**c7a (Complement component C7) in Danio rerio**

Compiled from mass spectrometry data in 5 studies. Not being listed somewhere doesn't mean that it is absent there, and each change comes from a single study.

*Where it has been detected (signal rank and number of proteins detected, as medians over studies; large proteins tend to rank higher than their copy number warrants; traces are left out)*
* sperm	rank 400 of 4700 (1 study)
* atrium	rank 1400 of 5300 (1 study)
* ventricle	rank 1800 of 5000 (1 study)
* embryo	rank 2300 of 7700 (1 study)
* PAC2 cells	rank 2100 of 6400 (1 study)
* larval trunk	rank 3700 of 6800 (1 study)

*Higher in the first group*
* day 14 (stationary phase) vs day 8 (exponential phase) — zebrafish PAC2 embryonic cell line cultured cells — 1.8× (n=4)
* day 28 (late stationary phase) vs day 4 (early exponential phase) — zebrafish PAC2 embryonic cell line cultured cells — 2× (n=3)
* day 18 (early stationary phase) vs day 7 (mid-exponential phase) — zebrafish PAC2 embryonic cell line cultured cells — 1.6× (n=3)